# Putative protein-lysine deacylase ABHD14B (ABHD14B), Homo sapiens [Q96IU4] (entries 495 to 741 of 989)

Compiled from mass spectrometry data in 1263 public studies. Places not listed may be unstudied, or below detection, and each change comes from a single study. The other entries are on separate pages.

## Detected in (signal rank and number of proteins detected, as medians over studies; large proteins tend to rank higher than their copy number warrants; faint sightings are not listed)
* MelJuSo cells; no. 1800 of 5000 (2 studies, 960 to 2700)
* DLD-1 cells; no. 1700 of 4200 (8 studies, middle half 1400 to 1900)
* soleus muscle; no. 1800 of 4700 (2 studies, 1600 to 2000)
* ERα-CALUX cells; no. 1800 of 4700 (1 study)
* pancreatic tumor stroma; no. 1100 of 1900 (1 study)
* SiHa cells (Homo sapiens with Human papillomavirus type 16); no. 1600 of 3900 (1 study)
* SK-MEL-239 cells; no. 1800 of 4700 (1 study)
* A-498 cells; no. 1900 of 5300 (2 studies, 1500 to 2300)
* dental pulp stem cells; no. 1700 of 4400 (1 study)
* BJ-5ta cells; no. 2100 of 6400 (1 study)
* keratinocytes; no. 1700 of 4000 (5 studies, 1100 to 2700)
* KBM-7 cells; no. 2300 of 7500 (1 study)
* gingiva; no. 1000 of 1400 (1 study)
* oral squamous cell carcinoma; no. 1800 of 4600 (1 study)
* NCI-H838 cells; no. 1500 of 3100 (1 study)
* RKO cells; no. 2000 of 5900 (7 studies, 520 to 4100)
* BEAS-2B cells; no. 1900 of 5100 (2 studies, 1300 to 2600)
* kidney tubular epithelial cells; no. 2600 of 9200 (1 study)
* cerebral organoids; no. 2300 of 7200 (4 studies, 1400 to 4700)
* granulosa cells; no. 1700 of 4000 (4 studies, 1600 to 2000)
* MDA-MB-468 cells; no. 2000 of 5400 (4 studies, 1800 to 2500)
* HGEK-16 gingival keratinocytes; no. 1500 of 3100 (1 study)
* ARPE-19 cells; no. 2200 of 6600 (2 studies, 1000 to 3300)
* Ishikawa cells; no. 2000 of 5400 (2 studies, 1700 to 2200)
* A549 cells (Homo sapiens with Severe acute respiratory syndrome coronavirus 2); no. 1700 of 4100 (4 studies, 1300 to 2200)
* MKN cells; no. 1300 of 2200 (1 study)
* cholangiocytes; no. 2300 of 7500 (1 study)
* stem cell-derived cardiomyocyte aggregates; no. 1700 of 4000 (1 study)
* A431/CCKBR cells; no. 1600 of 3500 (1 study)
* renal proximal tubular epithelial cells (Homo sapiens with BK polyomavirus); no. 2400 of 7500 (1 study)
* cortical organoids; no. 1900 of 4800 (1 study)
* N/TERT keratinocytes; no. 1900 of 4700 (1 study)
* HaCaT cells; no. 2300 of 7100 (4 studies, 930 to 3600)
* NB4 cells; no. 1900 of 4900 (2 studies, 1600 to 2200)
* TEX cells; no. 2300 of 6800 (1 study)
* OV81.2 cells; no. 2300 of 7200 (1 study)
* KGN cells; no. 1800 of 4100 (3 studies, 260 to 1800)
* BT-549 cells; no. 2100 of 5900 (4 studies, 1800 to 3100)
* gastric cancer cell lines; no. 2400 of 7500 (1 study)
* PeTa cells; no. 1700 of 3700 (1 study)
* dermal lymphatic endothelial cells; no. 1900 of 4600 (1 study)
* hippocampus; no. 1800 of 4200 (3 studies, 1300 to 2300)
* SNU-423 cells; no. 2300 of 6600 (1 study)
* interventricular septum; no. 2100 of 5400 (1 study)
* SUM159PT cells; no. 2100 of 5500 (3 studies, 1500 to 4600)
* brain microvascular endothelial cells; no. 2000 of 4900 (5 studies, 1500 to 2500)
* acute myeloid leukemia cells; no. 1900 of 4300 (1 study)
* SK-N-SH cells; no. 1600 of 3300 (1 study)
* Burkitt lymphoma tumor; no. 2000 of 4900 (1 study)
* CaOV3 cells; no. 2000 of 5000 (1 study)
* 786-O cells; no. 1300 of 2200 (1 study)
* CD4+ CAR-T cells; no. 2000 of 5100 (1 study)
* HMC3 cells; no. 2600 of 8100 (2 studies, 2500 to 2700)
* KYSE-270 cells; no. 2600 of 8300 (1 study)
* cervical squamous cell carcinoma cells; no. 2300 of 6300 (1 study)
* OCI-AML2 cells; no. 2100 of 5200 (2 studies)
* CD8+ CAR-T cells; no. 2300 of 6400 (1 study)
* A549-hACE2 cells; no. 2400 of 6700 (1 study)
* glioblastoma tumor; no. 1600 of 3100 (1 study)
* ECRF24 cells; no. 1700 of 3300 (1 study)
* renal proximal tubular epithelial cells; no. 2500 of 7500 (1 study)
* MO3.13 cells; no. 1600 of 3200 (1 study)
* meibomian gland carcinoma cells; no. 1800 of 3800 (1 study)
* KM12C cells; no. 2400 of 6800 (1 study)
* HEK293 cells; no. 2400 of 6800 (30 studies, middle half 2000 to 3200)
* iPSC-derived cardiomyocytes; no. 2400 of 6500 (3 studies, 1800 to 6900)
* 92-1 cells; no. 1600 of 2900 (1 study)
* HAP1 cells; no. 2500 of 7100 (9 studies, middle half 2100 to 3500)
* hematopoietic stem cells; no. 1700 of 3500 (1 study)
* temporal lobe; no. 1800 of 3800 (1 study)
* HCCLM3 cells; no. 2300 of 5800 (1 study)
* D283 Med cells; no. 2900 of 9600 (1 study)
* A549-hACE2 cells (Homo sapiens with Severe acute respiratory syndrome coronavirus 2); no. 2400 of 6700 (1 study)
* P12-ICHIKAWA cells; no. 1700 of 3300 (1 study)
* appendix; no. 1300 of 2000 (1 study)
* RPE1 cells; no. 1900 of 3800 (4 studies, 1300 to 1900)
* Ramos cells; no. 2000 of 4500 (5 studies, 1800 to 2900)
* SET-2 cells; no. 2300 of 5900 (1 study)
* placenta barrier model; no. 2500 of 7000 (1 study)
* PC-3 and PC-3M cells; no. 1500 of 2600 (1 study)
* bronchial epithelial cells; no. 2000 of 4600 (2 studies, 1600 to 2500)
* SW1990 cells; no. 2500 of 7000 (1 study)
* prefrontal cortex; no. 2200 of 5100 (2 studies, 700 to 3600)
* medulla oblongata; no. 1600 of 2900 (1 study)
* NCI-H23 cells; no. 2200 of 5400 (2 studies, 1300 to 3200)
* Calu-3 cells; no. 2600 of 7400 (2 studies, 1500 to 3800)
* Caco-2 cells; no. 2200 of 4900 (6 studies, 400 to 3200)
* Expi293F cells; no. 1800 of 3400 (1 study)
* UM-UC-3 cells; no. 2000 of 4100 (2 studies)
* SK-N-SH cells (Homo sapiens with Severe acute respiratory syndrome coronavirus 2); no. 2100 of 4600 (1 study)
* A431 cells; no. 2800 of 7900 (3 studies, 1600 to 3500)
* MDA-MB-231 cells; no. 2100 of 4700 (30 studies, middle half 1300 to 2700)
* bone marrow stromal stem cells; no. 1900 of 3700 (1 study)
* intermediate monocytes; no. 2000 of 4100 (1 study)
* imBMEP-A cells; no. 1900 of 3500 (1 study)
* DKFZ-BT40 cells; no. 2400 of 5600 (1 study)
* cardiac fibroblasts; no. 1800 of 3200 (2 studies, 1400 to 2100)
* 293T cells; no. 2300 of 5400 (2 studies, 1700 to 2900)
* glioblastoma stem cells; no. 1800 of 3400 (1 study)
* BxPC-3 cells; no. 1500 of 2400 (1 study)
* JSQ-3 cells; no. 1800 of 3300 (1 study)
* right atrial appendage; no. 2000 of 3900 (1 study)
* perirhinal cortex; no. 2200 of 4900 (1 study)
* U251 cells; no. 2300 of 5400 (1 study)
* HUVEC; no. 2600 of 6500 (5 studies, 1800 to 4400)
* cancer-associated fibroblasts; no. 2600 of 6700 (2 studies)
* tumor; no. 2500 of 6200 (1 study)
* glioma stem cells; no. 2900 of 8500 (2 studies, 2500 to 3400)
* placenta; no. 1600 of 2500 (1 study)
* Huh7 cells; no. 2700 of 7400 (9 studies, middle half 2700 to 3400)
* entorhinal cortex; no. 2200 of 4800 (1 study)
* GSC456 glioblastoma stem cells; no. 2700 of 7000 (1 study)
* JHOC-5 cells; no. 2600 of 6900 (2 studies, 1100 to 4200)
* SW480 and SW620 cells; no. 1900 of 3700 (1 study)
* 293T cells (Homo sapiens with Severe acute respiratory syndrome coronavirus 2); no. 2800 of 7600 (1 study)
* hTERT RPE-1 cells; no. 2800 of 7800 (2 studies, 1400 to 4200)
* intracellular in epithelial cells (Pseudomonas aeruginosa with Homo sapiens); no. 2100 of 4200 (1 study)
* hepatic stellate cells; no. 2600 of 6400 (1 study)
* SK-N-BE(2) cells; no. 2600 of 6600 (2 studies, 1500 to 3700)
* OECM-1 cells; no. 2700 of 6700 (1 study)
* cerebellum; no. 2000 of 3700 (3 studies, 1600 to 2300)
* WaGa cells (Homo sapiens with Merkel cell polyomavirus); no. 2100 of 4200 (1 study)
* fibroblasts; no. 2500 of 5700 (4 studies, 980 to 5000)
* SUIT-2 cells; no. 1600 of 2500 (1 study)
* SW1710 cells; no. 1600 of 2500 (1 study)
* EBC-1 cells; no. 2700 of 7100 (1 study)
* KM12 cells; no. 2400 of 5500 (2 studies)
* NALM-6 cells; no. 3000 of 8100 (1 study)
* placental villi (Homo sapiens with Zika virus); no. 1900 of 3200 (1 study)
* OVCAR-3 cells; no. 3100 of 8700 (2 studies, 1200 to 5100)
* macrophages; no. 2000 of 3600 (2 studies, 1900 to 2100)
* dermal microvascular endothelial cells; no. 2800 of 6700 (2 studies, 1400 to 4100)
* placental villi; no. 1900 of 3200 (1 study)
* SNU-C5 cells (Homo sapiens with Escherichia coli); no. 3200 of 9100 (1 study)
* NCI-H1568 cells; no. 2900 of 7200 (1 study)
* HPAC cells; no. 2200 of 4300 (2 studies, 1600 to 2800)
* craniopharyngioma; no. 2000 of 3600 (1 study)
* prostate cancer cells; no. 3100 of 8400 (2 studies, 1900 to 4300)
* Huh7 cells (Homo sapiens with Severe acute respiratory syndrome coronavirus 2); no. 2600 of 5900 (2 studies, 1800 to 3400)
* NCH82 cells; no. 1700 of 2600 (1 study)
* OCI-Ly1 cells; no. 3100 of 7900 (1 study)
* MD55A3 cells; no. 3000 of 7700 (1 study)
* AC16 cells (Homo sapiens with Severe acute respiratory syndrome coronavirus 2); no. 2300 of 4400 (1 study)
* 2102Ep cells; no. 2000 of 3200 (1 study)
* urothelial tumor cells; no. 2200 of 3700 (1 study)
* BE(2)-C cells; no. 3100 of 7400 (1 study)
* glioblastoma cells; no. 3000 of 7200 (3 studies, 1300 to 3500)
* heart; no. 2400 of 4300 (2 studies, 1800 to 2900)
* testis; no. 2200 of 3900 (2 studies, 1100 to 3300)
* endothelial cells; no. 2400 of 4300 (1 study)
* KM12SM cells; no. 2900 of 6700 (1 study)
* OKF6/TERT1 cells; no. 2300 of 4100 (1 study)
* DAOY cells; no. 3000 of 7000 (1 study)
* H1975 cells; no. 2000 of 3000 (1 study)
* pancreatic duct-like organoids; no. 2600 of 5200 (2 studies, 2500 to 2700)
* KM12L4a cells; no. 2700 of 5600 (1 study)
* SQ20B cells; no. 2100 of 3200 (1 study)
* astrocytes (Homo sapiens with Severe acute respiratory syndrome coronavirus 2); no. 2700 of 5600 (1 study)
* lentoid bodies; no. 3400 of 8700 (1 study)
* EA.hy926 cells; no. 3300 of 7900 (2 studies, 2300 to 4200)
* 1BR3-hTERT cells; no. 3200 of 7400 (1 study)
* UT-7 cells; no. 2800 of 5900 (1 study)
* pheochromocytoma cells; no. 2200 of 3600 (1 study)
* THP-1 macrophages (Homo sapiens with Vaccinia virus); no. 3100 of 7200 (1 study)
* bladder cancer cell lines; no. 2600 of 4900 (1 study)
* SNU-C5 cells; no. 3300 of 8000 (1 study)
* hepatic progenitor cells; no. 2200 of 3400 (1 study)
* LM2 cells; no. 3200 of 7400 (1 study)
* Caco-2 cells (Homo sapiens with Severe acute respiratory syndrome coronavirus 2); no. 2700 of 5100 (4 studies, 1700 to 3000)
* MCF7 and T47D cells; no. 3300 of 7400 (1 study)
* heart left ventricle; no. 2800 of 5500 (3 studies, 1700 to 3000)
* SH-SY5Y cells; no. 3300 of 7500 (10 studies, middle half 3000 to 3500)
* MEL202 R625G-DEG cells; no. 3400 of 7900 (1 study)
* K029A cells; no. 3100 of 6600 (1 study)
* KMS-34 cells; no. 2600 of 4700 (1 study)
* astrocytes; no. 2700 of 4800 (2 studies, 2600 to 2700)
* MRC-5 cells; no. 3000 of 5900 (1 study)
* Flp-In 293 cells; no. 3400 of 7700 (1 study)
* A549 cells (Homo sapiens with Human adenovirus C serotype 5); no. 2900 of 5600 (1 study)
* iPSC-derived macrophages; no. 2600 of 4500 (4 studies, 1800 to 3800)
* astrocytes (Homo sapiens with Human immunodeficiency virus 1 with Severe acute respiratory syndrome coronavirus 2); no. 2900 of 5600 (1 study)
* CuFi-5 cells; no. 2400 of 3700 (1 study)
* RERF-LC-KJ cells; no. 2200 of 3300 (1 study)
* Ewing sarcoma cells; no. 3400 of 7300 (1 study)
* MOLT-4 cells; no. 3100 of 6100 (1 study)
* luminal progenitor cells; no. 3000 of 5800 (1 study)
* SCaBER cells; no. 2900 of 5400 (1 study)
* AC16 cells; no. 3200 of 6500 (2 studies, 2800 to 3600)
* DKFZ-BT66 cells; no. 3000 of 5700 (1 study)
* middle temporal gyrus; no. 2300 of 3200 (1 study)
* HEK293 Flp-In cells; no. 3700 of 8400 (1 study)
* giant cell tumor of bone cells; no. 3400 of 7000 (1 study)
* low-grade serous ovarian cancer cells; no. 2300 of 3400 (1 study)
* temporal artery; no. 2600 of 4200 (1 study)
* HFF-1 cells (Homo sapiens with Human betaherpesvirus 5); no. 2900 of 5100 (1 study)
* VL-17A cells; no. 3200 of 6100 (1 study)
* MRC-5 cells (Homo sapiens with Simian adenovirus Y25 with Severe acute respiratory syndrome coronavirus 2); no. 3100 of 5900 (1 study)
* SK-N-BE(2)-C cells; no. 2800 of 4700 (1 study)
* iPSC-derived endothelial cells; no. 3400 of 6700 (1 study)
* trophectoderm-like cells; no. 3800 of 8600 (1 study)
* cancer cell lines; no. 3400 of 6900 (2 studies, 2400 to 4500)
* osteoblasts; no. 3500 of 7100 (1 study)
* fibroblasts (Homo sapiens with human cytomegalovirus); no. 3400 of 6600 (1 study)
* HK-2 cells (Homo sapiens with Severe acute respiratory syndrome coronavirus 2); no. 2700 of 4300 (1 study)
* urothelial tumoroids; no. 2600 of 3800 (1 study)
* iPSC-derived myoblasts; no. 3200 of 5700 (1 study)
* Hep3B2.1-7 cells; no. 3500 of 6600 (1 study)
* TIG-3 cells; no. 3500 of 6700 (1 study)
* HFFF-TERT fibroblasts; no. 3600 of 6900 (2 studies, 3100 to 4000)
* naive pluripotent stem cells; no. 2800 of 4300 (1 study)
* H4 cells; no. 3100 of 5100 (1 study)
* iPSC-derived neurons; no. 4000 of 8200 (2 studies, 3300 to 4600)
* HBEC3-KT cells; no. 3000 of 4600 (1 study)
* HFFF2 cells; no. 3600 of 6700 (1 study)
* occipital artery; no. 2900 of 4200 (1 study)
* osteosarcoma cells; no. 3700 of 7100 (1 study)
* neural progenitor cells; no. 3400 of 5700 (1 study)
* HFFF-TERT fibroblasts (Homo sapiens with Human betaherpesvirus 5); no. 3900 of 7800 (1 study)
* iPSC-derived astrocytes (Homo sapiens with JC polyomavirus); no. 3900 of 7600 (1 study)
* HaCaT cells (Homo sapiens with Human alphaherpesvirus 1); no. 3400 of 5800 (1 study)
* HFFF-TERT fibroblasts (Homo sapiens with Vaccinia virus); no. 3700 of 6900 (2 studies, 3200 to 4200)
* urothelial cells (Homo sapiens with BK polyomavirus); no. 3900 of 7500 (1 study)
* HFFF-TERT fibroblasts (Homo sapiens with human cytomegalovirus); no. 3500 of 5800 (1 study)
* urothelial cells; no. 4000 of 7500 (1 study)
* hESC-derived organoids; no. 3900 of 7200 (1 study)
* Huh7 cells (Homo sapiens with MERS coronavirus); no. 3900 of 6900 (1 study)
* temporal cortex; no. 3400 of 5300 (1 study)
* RC-K8 cells; no. 4200 of 7800 (1 study)
* cardiac organoids; no. 3800 of 6600 (1 study)
* embryoid bodies; no. 4500 of 9000 (1 study)
* embryonic stem cells; no. 4600 of 9000 (3 studies, 4500 to 5700)
* ovarian clear cell carcinoma cells; no. 3800 of 6100 (1 study)
* valve interstitial cells; no. 4200 of 7600 (1 study)
* proximal tubular epithelial cells; no. 3800 of 6400 (1 study)
* double-positive cells; no. 3700 of 5800 (1 study)
* neurons; no. 3700 of 5800 (1 study)
* PNT1A cells; no. 3600 of 5300 (1 study)
* QBI-293 cells; no. 4100 of 7000 (1 study)
* Huh7 cells (Homo sapiens with SARS coronavirus); no. 4000 of 6500 (1 study)
* pleura; no. 3700 of 5500 (1 study)
* JJN-3 cells; no. 4700 of 8400 (1 study)
* telencephalic organoids; no. 3900 of 5900 (1 study)
* induced neurons; no. 4500 of 7600 (3 studies, 3700 to 5000)
* SK-N-BE(2) cells (Homo sapiens with Human alphaherpesvirus 3); no. 3900 of 5600 (1 study)
* T-REx-293 cells; no. 4900 of 8900 (1 study)
* OV231 cells; no. 4500 of 7200 (1 study)
* T-ALL cells; no. 4600 of 7500 (1 study)